Title: Polar metabolites and fatty acids in serum of middle-aged mice across feeding regimens

Middle-aged mice were kept for five months on repeating four-day periods of very low calorie intake, given as either reduced standard chow or a fasting mimicking diet, followed by ten days of free access to chow. Ad libitum-fed controls were included, and some animals were also challenged with a high-fat diet. Serum was collected at euthanasia and analysed for small polar and lipid metabolites by gas chromatography–time-of-flight mass spectrometry. This page pools serum from all diets and feeding states, including fed, fasted and refed animals.

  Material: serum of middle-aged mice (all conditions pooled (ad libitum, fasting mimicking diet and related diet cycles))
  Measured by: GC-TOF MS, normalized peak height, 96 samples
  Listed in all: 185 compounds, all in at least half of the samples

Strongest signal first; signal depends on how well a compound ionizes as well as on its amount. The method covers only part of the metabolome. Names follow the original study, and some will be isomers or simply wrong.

  Urea
  Alanine
  Glycerol
  Pyroglutamic acid
  Lactic acid
  Leucine
  Valine
  Cholesterol
  Creatinine
  Serine
  Glucose
  Lysine
  Isoleucine
  Stearic acid
  Tryptophan
  Tyrosine
  Proline
  Glutamine
  Glycine
  3-Hydroxybutyric acid
  Phosphate
  Threonine
  Phenylalanine
  Citric acid
  Methionine
  Palmitic acid
  1,5-Anhydroglucitol
  myo-Inositol
  Mannose
  Taurine
  Threonic acid
  Ethanolamine
  Histidine
  Glutamic acid
  2-Hydroxybutyric acid
  Pelargonic acid
  Methionine sulfoxide
  Oleic acid
  5-Methoxytryptamine
  Aspartic acid
  2-Aminobutyric acid
  Myristic acid
  Pyruvic acid
  Citrulline
  Tagatose
  Butylamine
  Benzoic acid
  Linoleic acid
  Asparagine
  Malic acid
  Arachidonic acid
  Glycolic acid
  Fructose
  Pyrophosphate
  Hydroxyproline
  Succinic acid
  Aminomalonic acid
  Glycerol 3-phosphate
  Glyceric acid
  Linolenic acid
  Ribose
  Arabinose
  Uric acid
  Palmitoleic acid
  Itaconic acid
  Hydroxycarbamic acid
  Xylose
  Sorbitol
  Cysteine
  Myristoleic acid
  Cystine
  Ascorbic acid
  Glucose 1-phosphate
  MG 18:1
  alpha-Tocopherol
  Fumaric acid
  Galacturonic acid
  2-Ketoisocaproic acid
  Hexitol
  6-Deoxyglucose
  Fucose
  Oxalic acid
  Heptadecanoic acid
  Arachidic acid
  Arabitol
  Pseudouridine
  2,5-Dihydroxypyrazine
  Pipecolic acid
  Indole-3-lactic acid
  Phosphoenolpyruvic acid
  Inosine
  Tartaric acid
  Hexuronic acid
  Nicotinamide
  Capric acid
  N-Acetylaspartic acid
  2-Hydroxyvaleric acid
  2-Oxobutanoic acid
  Isothreonic acid
  2-Hydroxyglutaric acid
  2-Oxoglutaric acid
  beta-Sitosterol
  2-Aminoadipic acid
  Dihydrocholesterol
  Dehydroascorbic acid
  Putrescine
  Isocitric acid
  Phosphoethanolamine
  Behenic acid
  Glycerol 3-galactoside
  Glycylproline
  Indole-3-acetic acid
  Parabanic acid
  Allantoic acid
  AMP
  N-Acetylglycine
  2,3-Dihydroxybutanoic acid
  Ribonic acid
  Inositol 4-phosphate
  Sucrose
  2-Deoxytetronic acid
  Maltose
  Squalene
  Lyxitol
  beta-Alanine
  Adipic acid
  Xanthine
  Cellobiose
  Ribitol
  Xylitol
  Xylonolactone
  4-Hydroxyphenylacetic acid
  MG 16:0
  Indoxyl sulfate
  Hypoxanthine
  N-Acetyltryptophan
  3-Phosphoglyceric acid
  Hexose 6-phosphate
  2-Hydroxyhexanoic acid
  Glucaric acid
  Uracil
  Homoserine
  Pantothenic acid
  3,6-Anhydrogalactose
  CMP
  Inosine monophosphate
  Levoglucosan
  Palatinitol
  Adenosine
  Urocanic acid
  Glycerol 2-phosphate
  MG 18:0
  p-Tolyl glucuronide
  Aconitic acid
  Xylonic acid
  Gluconic acid
  N-Acetylmannosamine
  Uridine
  Galactonic acid
  Glutaric acid
  UDP-N-acetylglucosamine
  Octadecanol
  Glucose 6-phosphate
  Gondoic acid
  Fructose 6-phosphate
  Hydroquinone
  Glutathione
  Thymine
  5'-Methylthioadenosine
  N-Acetylhexosamine
  N-Acetylglutamic acid
  Isomaltose
  UDP-glucuronic acid
  Malonic acid
  Guanosine
  Lactitol
  Ethanolamine phosphate
  Ribose 5-phosphate
  Xanthosine
  Galactose 6-phosphate
  Raffinose
  Cholestenone
  Maltotriose
  Quinolinic acid
  Guanine

Circulating nitrogen carriers and fuels lead the list: urea, alanine, glycerol, lactate and the branched-chain amino acids leucine and valine. The ketone body 3-hydroxybutyric acid also ranks fairly high, which fits the fasting periods in the pooled design. Pyroglutamic acid is partly an artifact of glutamine cyclization during derivatization.